**PF3D7_1252700 Plasmodium RESA N-terminal domain-containing protein, Plasmodium falciparum**

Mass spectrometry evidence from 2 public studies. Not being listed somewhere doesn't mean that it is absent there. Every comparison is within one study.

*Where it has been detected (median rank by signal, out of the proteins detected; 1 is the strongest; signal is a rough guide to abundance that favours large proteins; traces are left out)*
  cultured cells: rank 2500 of 3800 (2 studies, 2400 to 2600)

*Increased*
  GD1 knockout vs wild type, day 3, in Plasmodium falciparum gametocytes in cultured human red blood cells: 1.6-fold (n=5)
  GD1 knockout vs wild type, day 5, in Plasmodium falciparum gametocytes in cultured human red blood cells: 2.3-fold (n=5)